**NDRG3 (NDRG family member 3) in Macaca mulatta**

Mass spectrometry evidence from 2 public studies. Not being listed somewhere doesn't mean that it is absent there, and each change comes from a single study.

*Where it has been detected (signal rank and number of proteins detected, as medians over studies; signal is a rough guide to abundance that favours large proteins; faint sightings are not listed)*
- hypothalamus: no. 1300 of 6100 (1 study)
- superior temporal gyrus: no. 1300 of 6000 (1 study)
- supramarginal gyrus: no. 1400 of 6200 (1 study)
- frontal pole: no. 1400 of 6000 (1 study)
- hippocampus: no. 1400 of 5800 (1 study)
- primary visual cortex: no. 690 of 1200 (1 study)
- dorsolateral prefrontal cortex: no. 740 of 1100 (1 study)
- fallopian tube: no. 1900 of 6400 (1 study)
- adrenal gland: no. 2300 of 7100 (1 study)
- cecum: no. 2500 of 6500 (1 study)
- thymus: no. 2500 of 6800 (1 study)
- kidney: no. 2400 of 5900 (1 study)
- stomach: no. 2700 of 6600 (1 study)
- spleen: no. 2700 of 6400 (1 study)
- duodenum: no. 2700 of 5900 (1 study)
- uterus: no. 2400 of 4800 (1 study)
- ovary: no. 2300 of 4400 (1 study)
- pituitary gland: no. 3100 of 7200 (1 study)
- pancreas: no. 2600 of 5300 (1 study)
- skin of back: no. 2600 of 5300 (1 study)
- facial skin: no. 2200 of 3400 (1 study)
- lung: no. 3100 of 6200 (1 study)
- carotid artery: no. 3100 of 4500 (1 study)
- thyroid gland: no. 3300 of 5000 (1 study)